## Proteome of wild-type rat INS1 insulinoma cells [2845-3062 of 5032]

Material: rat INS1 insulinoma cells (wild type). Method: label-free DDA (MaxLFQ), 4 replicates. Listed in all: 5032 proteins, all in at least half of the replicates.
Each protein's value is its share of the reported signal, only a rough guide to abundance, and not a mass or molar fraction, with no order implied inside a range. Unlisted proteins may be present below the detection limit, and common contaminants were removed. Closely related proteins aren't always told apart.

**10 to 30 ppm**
A0A0G2KA88; A0A0U1RRV0; 10-formyltetrahydrofolate dehydrogenase (Aldh1l2) [D3ZTP0]; RNA demethylase ALKBH5 (Alkbh5) [D3ZKD3]; Ankyrin repeat domain-containing protein 17 (Ankrd17) [A0A0G2JVW3]; Anillin (Anln) [M0RDG0]; AP-2 complex subunit sigma (Ap2s1) [P62744]; Rho GTPase-activating protein 26 (Arhgap26) [D3ZMS4].
E3 ubiquitin-protein ligase ARIH1 (Arih1) [D3ZXL1]; Actin-related protein 2/3 complex subunit 5 (Arpc5) [Q4KLF8]; ASPSCR1 tether for SLC2A4, UBX domain containing (Aspscr1) [A0A0G2JWF4]; ATP synthase F(0) complex subunit e, mitochondrial (Atp5me) [P29419]; V-type proton ATPase subunit S1 (Atp6ap1) [O54715]; V-type proton ATPase subunit G (Atp6v1g1) [B2GUV5]; Aurkaip1 [Q6AY68]; AVL9 cell migration associated (Avl9) [D3ZVU6].
BRISC and BRCA1-A complex member 1 (Babam1) [Q5XIJ6]; Pre-mRNA-splicing factor SPF27 (Bcas2) [B5DFM8]; Breakpoint cluster region protein (Bcr) [F1LXF1]; Bridge-like lipid transfer protein family member 3A (Bltp3a) [D3ZMR2]; Guided entry of tail-anchored proteins factor CAMLG (Camlg) [Q6DGG9]; Calmodulin-regulated spectrin-associated protein 1 (Camsap1) [D3Z8E6]; Coiled-coil domain-containing protein 43 (Ccdc43) [Q5BK07]; Coiled-coil domain-containing protein 50 (Ccdc50) [Q810U0].
Coiled-coil domain-containing protein 93 (Ccdc93) [Q5BJT7]; CD2 antigen cytoplasmic tail-binding protein 2 (Cd2bp2) [B4F786]; Leukocyte surface antigen CD47 (Cd47) [P97829]; Cell division cycle 34, ubiqiutin conjugating enzyme (Cdc34) [D4A453]; CDC42 effector protein 4 (Cdc42ep4) [B1WC33]; Cadherin-2 (Cdh2) [Q9Z1Y3]; Cyclin-dependent kinase 11B (Cdk11b) [P46892]; Cofilin 2 (Cfl2) [M0RC65].
Chromodomain helicase DNA binding protein 1 (Chd1) [A0A0G2K5T4]; Chitinase domain-containing protein 1 (Chid1) [A0JPQ9]; Cellular inhibitor of PP2A (Cip2a) [D3ZF50]; CDKN1A interacting zinc finger protein 1 (Ciz1) [F1LV60]; Chloride intracellular channel protein 5 (Clic5) [Q9EPT8]; Metal transporter (Cnnm3) [D4ACK7]; 2',3'-cyclic-nucleotide 3'-phosphodiesterase (Cnp) [P13233]; Cog1 [F1LND1].
Coilin (Coil) [E9PTJ1]; Collagen, type VI, alpha 4 (Col6a4) [F1M6H4]; COP9 signalosome complex subunit 5 (Cops5) [F7EUU4]; Cytoplasmic polyadenylation element binding protein 4 (Cpeb4) [D3ZKL3]; Cytohesin-2 (Cyth2) [P63035]; DDB1- and CUL4-associated factor 8 (Dcaf8) [Q5U2M6]; Dctn6 [D4ADD8]; Aromatic-L-amino-acid decarboxylase (Ddc) [P14173].
DNA-damage inducible protein 2 (Ddi2) [Q4V8J5]; ATP-dependent RNA helicase DDX54 (Ddx54) [D3ZHY6]; Dr1-associated corepressor (Drap1) [A0JPP1]; Dus2 [B0BN89]; Translation initiation factor eIF2B subunit epsilon (Eif2b5) [Q64350]; Eukaryotic translation initiation factor 4 gamma, 3 (Eif4g3) [A0A0G2JY73]; Elongator complex protein 2 (Elp2) [Q496Z0]; ER membrane protein complex subunit 3 (Emc3) [Q5U2V8].
Band 4.1-like protein 4B (Epb41l4b) [B2RYE5]; Epoxide hydrolase 1 (Ephx1) [P07687]; Exocyst complex component 1 (Exoc1) [A0A0G2K2V5]; Exocyst complex component 2 (Exoc2) [O54921]; Exosome complex component CSL4 (Exosc1) [M0RDC9]; Exosome complex component RRP41 (Exosc4) [D4A4Y0]; Exosome complex component MTR3 (Exosc6) [D3ZW38]; Exosome complex component RRP43 (Exosc8) [A0A0G2K5A0].
Protein FAM98A (Fam98a) [Q5FWT1]; F-box protein 44 (Fbxo44) [D4A6R1]; N-acetylgalactosaminyltransferase 7 (Galnt7) [Q9R0C5]; Glycine C-acetyltransferase (Gcat) [A0A0G2K2Q2]; GRIP and coiled-coil domain-containing protein 1 (Gcc1) [D3ZPA1]; Pro-glucagon (Gcg) [P06883]; Growth hormone-inducible transmembrane protein (Ghitm) [Q5XIA8]; GRB10 interacting GYF protein 2 (Gigyf2) [A0A096MKC0].
Glutaredoxin-2, mitochondrial (Glrx2) [Q6AXW1]; Golgi membrane protein 1 (Golm1) [D4AEL2]; Golgi-associated PDZ and coiled-coil motif-containing protein (Gopc) [B4F775]; Golgi SNAP receptor complex member 2 (Gosr2) [O35165]; GPI-anchor transamidase component GPAA1 (Gpaa1) [Q6AYM8]; Glycogen synthase kinase-3 alpha (Gsk3a) [P18265]; Gelsolin (Gsn) [Q68FP1]; Transcription initiation factor IIB (Gtf2b) [P62916].
Glycogen [starch] synthase, muscle (Gys1) [A2RRU1]; Hepatocyte growth factor-regulated tyrosine kinase substrate (Hgs) [Q9JJ50]; Hydroxymethylglutaryl-CoA lyase, mitochondrial (Hmgcl) [P97519]; Heparan sulfate 2-O-sulfotransferase 1 (Hs2st1) [G3V7N0]; U3 small nucleolar ribonucleoprotein protein IMP3 (Imp3) [B2RZ12]; Inpp1 [Q5RJK6]; IQ motif containing GTPase activating protein 2 (Iqgap2) [F1LW74]; IQ motif containing GTPase activating protein 3 (Iqgap3) [D3ZCS4].
Tyrosine-protein kinase (Jak1) [G3V9W2]; KH RNA binding domain containing, signal transduction associated 3 (Khdrbs3) [F1LMN8]; Kinesin heavy chain isoform 5C (Kif5c) [P56536]; Importin subunit alpha (Kpna3) [Q56R18]; LAS1-like, ribosome biogenesis factor (Las1l) [A0A096MJM8]; RNA polymerase-associated protein LEO1 (Leo1) [Q641X2]; Galectin-9 (Lgals9) [P97840]; LLGL scribble cell polarity complex component 2 (Llgl2) [B2GV09].
Protein LLP homolog (Llph) [B0BN98]; LOC686860 [M0R866]; Melanoma-associated antigen D1 (Maged2) [Q3B7U1]; Calcium uniporter protein (Mcu) [A0A0G2K059]; Mitochondrial genome maintenance exonuclease 1 (Mgme1) [Q5PPI6]; MIA SH3 domain ER export factor 2 (Mia2) [D3ZVL1]; Misshapen-like kinase 1 (Mink1) [F1LP90]; Adenylyltransferase and sulfurtransferase MOCS3 (Mocs3) [D4A8L5].
Mrpl50 [D3ZYL4]; Mitochondrial peptide methionine sulfoxide reductase (Msra) [Q923M1]; NADH-ubiquinone oxidoreductase chain 2 (Mt-nd2) [P11662]; NADH-ubiquinone oxidoreductase chain 5 (Mt-nd5) [P11661]; S-methyl-5-thioadenosine phosphorylase (Mtap) [A0A0G2K583]; Mitochondrial amidoxime reducing component 2 (Mtarc2) [O88994]; Mitochondrial fission regulator 1-like (Mtfr1l) [Q5XII9]; Myelin regulatory factor (Myrf) [D4A352].
N-acetyl-D-glucosamine kinase (Nagk) [P81799]; Nuclear cap-binding protein subunit 3 (Ncbp3) [D3ZXL5]; Negative elongation factor complex member C/D (Nelfcd) [M0RAI9]; NF-kappa-B inhibitor-interacting Ras-like protein 2 (Nkiras2) [D3ZCK2]; Nucleolar protein 11 (Nol11) [A0A0G2K1A9]; H/ACA ribonucleoprotein complex subunit 3 (Nop10) [D3ZMP6]; N-terminal Xaa-Pro-Lys N-methyltransferase 1 (Ntmt1) [Q5BJX0]; ADP-ribose pyrophosphatase, mitochondrial (Nudt9) [Q5XIG0].
ubiquitinyl hydrolase 1 (Otulin) [B0BMY6]; OXA1L, mitochondrial inner membrane protein (Oxa1l) [D3ZRH1]; Platelet-activating factor acetylhydrolase 2, cytoplasmic (Pafah2) [P83006]; Peptidylglycine alpha-amidating monooxygenase (Pam) [P14925]; ProSAAS (Pcsk1n) [Q9QXU9]; Phosducin-like protein (Pdcl) [Q63737]; 2',5'-phosphodiesterase 12 (Pde12) [Q6AXQ5]; cGMP-inhibited 3',5'-cyclic phosphodiesterase 3B (Pde3b) [Q63085].
Phosphorylated adapter RNA export protein (Phax) [Q63068]; PHD finger protein 3 (Phf3) [D3ZKI5]; Phosphatidylinositol glycan anchor biosynthesis, class T (Pigt) [D4A604]; Plasminogen receptor (KT) (Plgrkt) [D4ACN8]; RNA-binding protein PNO1 (Pno1) [Q6VBQ8]; Pogo transposable element with ZNF domain (Pogz) [D3ZV33]; DNA polymerase beta (Polb) [P06766]; DNA-directed RNA polymerase I subunit RPA1 (Polr1a) [O54889].
DNA-directed RNA polymerase II subunit RPB7 (Polr2g) [P62489]; Protein phosphatase 1F (Ppm1f) [Q9WVR7]; Serine/threonine-protein phosphatase 2A 56 kDa regulatory subunit (Ppp2r5e) [D3ZHI9]; Protein phosphatase 4, regulatory subunit 3A (Ppp4r3a) [D4ABC4]; Protein kinase C beta type (Prkcb) [P68403]; Major prion protein (Prnp) [P13852]; 26S proteasome non-ATPase regulatory subunit 8 (Psmd8) [F1LMQ3]; Phosphatidylserine synthase 1 (Ptdss1) [Q5PQL5].
Prostaglandin F2 receptor negative regulator (Ptgfrn) [Q62786]; 15-oxoprostaglandin 13-reductase (Ptgr3) [D4A264]; Receptor-type tyrosine-protein phosphatase-like N (Ptprn) [Q63259]; Rab11 family-interacting protein 1 (Rab11fip1) [Q3B7T9]; E3 ubiquitin-protein ligase RAD18 (Rad18) [A0JPN0]; Retinoblastoma-binding protein 5 (Rbbp5) [D3ZC01]; ATP-dependent DNA helicase Q1 (Recql) [Q6AYJ1]; All-trans-retinol 13,14-reductase (Retsat) [Q8VHE9].
Rfk [Q6AYA7]; Transcription factor RFX3 (Rfx3) [A0A0G2JYT9]; RGD1565048 [M0R5Y8]; GTP-binding protein Rheb (Rheb) [Q62639]; Rho-associated protein kinase 2 (Rock2) [Q62868]; Ribosomal protein L7-like 1 (Rpl7l1) [D4A1K2]; non-specific serine/threonine protein kinase (Rps6ka5) [A0A0G2K366]; Probable ribosome biogenesis protein RLP24 (Rsl24d1) [Q6P6G7].
Rtn4ip1 [B2GUZ6]; Ribosome maturation protein SBDS (Sbds) [Q5RK30]; Secernin-2 (Scrn2) [Q6AYR8]; UBL fusion protein SDE2 (Sde2) [Q5BJN8]; 45 kDa calcium-binding protein (Sdf4) [Q91ZS3]; SEC24 homolog A, COPII coat complex component (Sec24a) [D3ZZA8]; Sialate O-acetylesterase (Siae) [P82450]; Paired amphipathic helix protein Sin3a (Sin3a) [A0A0G2K3H5].
Solute carrier family 4 member 1 adaptor protein (Slc4a1ap) [D3ZTF1]; SWI/SNF related, matrix associated, actin dependent regulator of chromatin, subfamily a, member 2 (Smarca2) [E9PTG1]; Survival motor neuron protein (Smn1) [O35876]; Snx9 [M0R9L3]; Sowahc [M0R7U6]; Spermatogenesis associated, serine-rich 2 (Spats2) [F1LX68]; Signal peptidase complex subunit 1 (Spcs1) [D3ZFK5]; Spindlin-1 (Spin1) [Q4V8J7].
SPARC/osteonectin, cwcv and kazal like domains proteoglycan 2 (Spock2) [A0A0G2K946]; Sprouty RTK signaling antagonist 4 (Spry4) [D3ZJA3]; Signal recognition particle 19 kDa protein (Srp19) [B2RZ66]; SUZ12 polycomb repressive complex 2 subunit (Suz12) [A0A0G2JV08]; Pre-mRNA-splicing factor SYF2 (Syf2) [Q4QRB2]; TGF-beta activated kinase 1/MAP3K7 binding protein 1 (Tab1) [A0A0U1RRU5]; Serine/threonine-protein kinase TBK1 (Tbk1) [D4A7D3]; G/T mismatch-specific thymine DNA glycosylase (Tdg) [A1L1J2].
Transcription factor CP2 (Tfcp2) [G3V969]; Thoc3 [B5DEY5]; Transmembrane protein 245 (Tmem245) [D3ZXD8]; TOX high mobility group box family member 4 (Tox4) [Q99PM1]; Trafficking protein particle complex subunit 3 (Trappc3) [Q5U1Z2]; Tripartite motif-containing 33 (Trim33) [D3ZUK4]; tRNA-splicing endonuclease subunit Sen34 (Tsen34) [Q5XIB7]; Tsr2 [G3V6B8].
Tetratricopeptide repeat protein 1 (Ttc1) [Q66H09]; E3 ubiquitin-protein ligase TTC3 (Ttc3) [D3ZSP7]; Ubiquitin-conjugating enzyme E2 H (Ube2h) [M0R4P9]; Ubiquitin-conjugating enzyme E2 S (Ube2s) [B5DFI8]; Ubiquilin 1 (Ubqln1) [A0A140TAI1]; Ubiquitin-fold modifier 1 (Ufm1) [Q5BJP3]; E3 ubiquitin-protein ligase UHRF (Uhrf2) [D3ZK36]; Ubiquinol-cytochrome c reductase complex assembly factor 1 (Uqcc1) [Q32Q54].
Ubiquinol-cytochrome-c reductase complex assembly factor 2 (Uqcc2) [B5DFN3]; Ubiquitin carboxyl-terminal hydrolase 19 (Usp19) [Q6J1Y9]; Ubiquitin carboxyl-terminal hydrolase 30 (Usp30) [D3ZPG5]; Vacuolar protein sorting-associated protein 11 homolog (Vps11) [D3ZTB4]; VPS26 retromer complex component B (Vps26b) [B1WBS4]; Vacuolar protein sorting-associated protein 53 homolog (Vps53) [B4F763]; Vesicle transport through interaction with t-SNAREs homolog 1A (Vti1a) [Q9JI51]; Vesicle transport through interaction with t-SNAREs homolog 1B (Vti1b) [P58200].
WD repeat domain 3 (Wdr3) [D4A106]; Wnt inhibitory factor 1 (Wif1) [Q6IN38]; Serine/threonine-protein kinase WNK3 (Wnk3) [A0A0G2K2Y2]; DNA repair protein XRCC1 (Xrcc1) [Q9ESZ0]; Tyrosine--tRNA ligase, mitochondrial (Yars2) [Q5I0L3]; Yeats4 [B2RYE9]; Zinc finger, MYND-type containing 8 (Zmynd8) [A0A0G2K9F7]; Zinc finger protein 148 (Znf148) [Q62806].
Zinc finger protein 830 (Znf830) [Q3MHS2]; Zinc finger, SWIM-type containing 8 (Zswim8) [A0A0G2K9R0].